## Danio rerio dhrs13l1 – Dehydrogenase/reductase (SDR family) member 13-like 1

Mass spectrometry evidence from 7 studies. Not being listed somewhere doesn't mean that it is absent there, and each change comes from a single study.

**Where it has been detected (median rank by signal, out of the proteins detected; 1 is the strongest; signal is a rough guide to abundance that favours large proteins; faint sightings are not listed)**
* atrium  no. 1100 of 5300 (1 study)
* ventricle  no. 1200 of 5000 (1 study)
* eye  no. 930 of 2700 (1 study)
* sperm  no. 1300 of 4700 (1 study)
* larval trunk  no. 1600 of 5700 (1 study)
* gastrointestinal tract  no. 1200 of 1700 (1 study)
* liver  no. 2100 of 5200 (1 study)
* PAC2 cells  no. 2300 of 6400 (1 study)